Staphylococcus aureus SAUSA300_0922 – Membrane protein, TerC family

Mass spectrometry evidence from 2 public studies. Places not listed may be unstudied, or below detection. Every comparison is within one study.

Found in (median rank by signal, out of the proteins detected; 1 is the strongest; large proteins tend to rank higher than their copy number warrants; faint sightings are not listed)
* cultured cells	rank 1200 of 1900 (1 study)

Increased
* 6 µM L15 (5 h) vs DMSO, in Staphylococcus aureus USA300 Lac (JE2) cells: 1.7x (n=4)

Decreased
* 16 h vs 3 h of growth, in cells of Staphylococcus aureus USA300 LAC grown in TSB: 2x (n=4)

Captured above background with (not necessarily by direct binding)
* 3 µM L15 probe vs DMSO, in Staphylococcus aureus USA300 Lac (JE2) cells, UV-irradiated, biotin-clicked and streptavidin-enriched: 3.4x (n=4)
* 6 µM L15 probe vs DMSO, in Staphylococcus aureus USA300 Lac (JE2) cells, UV-irradiated, biotin-clicked and streptavidin-enriched: 5.4x (n=4)